**BP3438 (IclR family transcriptional regulator), Bordetella pertussis [Q7VTS3]**

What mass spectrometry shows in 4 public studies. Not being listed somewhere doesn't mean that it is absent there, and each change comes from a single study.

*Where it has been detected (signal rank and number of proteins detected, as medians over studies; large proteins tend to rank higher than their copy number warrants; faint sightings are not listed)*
• cultured cells | #860 of 1500 (3 studies, 820 to 920)

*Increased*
• Bordetella pertussis Tohama I cultured in Steiner-Scholte medium | hfq deletion vs wild type, both in iron-depleted medium | 4.1-fold (n=4)
• Bordetella pertussis Tohama I cultured in Steiner-Scholte medium | iron-depleted vs iron-replete medium, hfq mutant | 4.5-fold (n=4)